== SCUBE1 (Signal peptide, CUB and EGF-like domain-containing protein 1) in Homo sapiens ==

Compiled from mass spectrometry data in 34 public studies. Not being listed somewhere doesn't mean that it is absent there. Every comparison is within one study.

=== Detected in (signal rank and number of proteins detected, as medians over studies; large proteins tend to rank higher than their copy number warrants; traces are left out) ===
inner annulus fibrosus [rank 190 of 970 (1 study)]
NP/inner annulus fibrosus [rank 200 of 990 (1 study)]
nucleus pulposus [rank 200 of 830 (1 study)]
outer annulus fibrosus [rank 420 of 1500 (1 study)]
follicular fluid [rank 350 of 980 (1 study)]
amniotic fluid [rank 500 of 1800 (1 study)]
aqueous humor [rank 350 of 780 (5 studies, 320 to 450)]
cortical organoids [rank 1800 of 6100 (1 study)]
urine [rank 1100 of 1700 (4 studies, 620 to 1300)]
SaOS-2 cells [rank 2100 of 7000 (1 study)]
iris [rank 1400 of 2800 (1 study)]
iPSC-derived neurons [rank 3000 of 6200 (2 studies, 930 to 5100)]
naive T cells [rank 3100 of 5400 (1 study)]
memory T cells [rank 3200 of 5500 (1 study)]
induced neurons [rank 4500 of 8700 (2 studies, 4100 to 4900)]
thoracic aorta [rank 4500 of 6800 (1 study)]
embryoid bodies [rank 5300 of 9000 (1 study)]

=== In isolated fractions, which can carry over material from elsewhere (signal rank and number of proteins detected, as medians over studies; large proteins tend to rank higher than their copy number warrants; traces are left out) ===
cerebral organoids, extracellular vesicles [rank 200 of 1300 (1 study)]
NB-19 cells, culture medium [rank 160 of 750 (1 study)]
Kelly cells, culture medium [rank 180 of 690 (1 study)]
cerebrospinal fluid, extracellular vesicles [rank 360 of 1300 (1 study)]

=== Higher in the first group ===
brain microvessels isolated from post-mortem human cortex; development group (neonates and infants) vs children and adults: 5.9-fold (n=10)
10-week cortical organoids differentiated from human induced pluripotent stem cells vs human induced pluripotent stem cells (UCLiOO017-A-1 line); cortical organoids (IDMA medium) vs undifferentiated iPSCs: quantified only in IDMA organoid (n=3)
10-week cortical organoids differentiated from human induced pluripotent stem cells vs human induced pluripotent stem cells (UCLiOO017-A-1 line); cortical organoids (BrainPhys medium) vs undifferentiated iPSCs: quantified only in BrainPhys organoid (n=3)
embryoid bodies differentiated from human H9 embryonic stem cells vs human H9 embryonic stem cells; embryoid body differentiation vs undifferentiated stem cells: 2.6-fold (n=3)
human hiPSC-derived Ngn2-induced neurons vs human hiPSCs; Ngn2-induced neurons (18 days) vs hiPSCs: quantified only in iN neurons (n=2)
human iPSC-derived NGN2-induced glial-free excitatory neurons (igNeurons) differentiated from iPSCs; 9 days of differentiation vs undifferentiated iPSCs: quantified only in Day 9 (n=3)
human iPSC-derived NGN2-induced glial-free excitatory neurons (igNeurons) differentiated from iPSCs; day 40 neurons vs undifferentiated iPSCs: quantified only in Day 40 (n=3)
human iPSC-derived cells carrying doxycycline-inducible NGN2, cultured feeder-free; day 7 of neuronal induction vs undifferentiated iPSCs: quantified only in Day 7 neurons (n=3)
human iPSC-derived cells carrying doxycycline-inducible NGN2, cultured feeder-free; day 14 of neuronal induction vs undifferentiated iPSCs: quantified only in Day 14 neurons (n=3)
human KOLF2.1J iPSCs differentiated into neurons in culture; day 7 of neuronal differentiation vs undifferentiated iPSCs: 3.2-fold (n=5)
human KOLF2.1J iPSCs differentiated into neurons in culture; day 10 of neuronal differentiation vs undifferentiated iPSCs: 3.4-fold (n=5)
human KOLF2.1J iPSCs differentiated into neurons in culture; day 14 of neuronal differentiation vs undifferentiated iPSCs: 5.5-fold (n=5)
human KOLF2.1J iPSCs differentiated into neurons in culture; day 21 of neuronal differentiation vs undifferentiated iPSCs: 10-fold (n=5)
human KOLF2.1J iPSCs differentiated into neurons in culture; day 28 of neuronal differentiation vs undifferentiated iPSCs: 11-fold (n=5)
human LUHMES cells differentiated towards neurons in culture; day 15 of differentiation vs day 0, wild type: quantified only in WT day 15 (n=3)
urine of adult people; CKD stage 5 vs CKD stage 1: 2.3-fold (n=9)
tissue-engineered human veins; reconditioning with whole blood vs decellularized: 1.8-fold (n=15)

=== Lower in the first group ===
cerebrospinal fluid from human patients; subarachnoid hemorrhage vs control: 1.8-fold (n=4)
mitochondria isolated from human HEK293 cells; GTPBP8 knockout vs wild type: 4.7-fold (n=3)
extracellular vesicles secreted by human MOLM-14 acute myeloid leukemia cells; 100 nM crenolanib vs DMSO control: 2.5-fold (n=3)
extracellular vesicles secreted by human MOLM-14 acute myeloid leukemia cells; 10 nM crenolanib plus 50 nM HPI-1 vs DMSO control: 2.2-fold (n=3)

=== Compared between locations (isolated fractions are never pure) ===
guanidine-HCl extracts of thoracic aortic aneurysm tissue from patients; heparin cation exchange peak vs protein extract: 13-fold higher (n=4)
Homo sapiens cerebrospinal fluid; extracellular vesicles vs input CSF: 40-fold higher (n=2, technical repeats)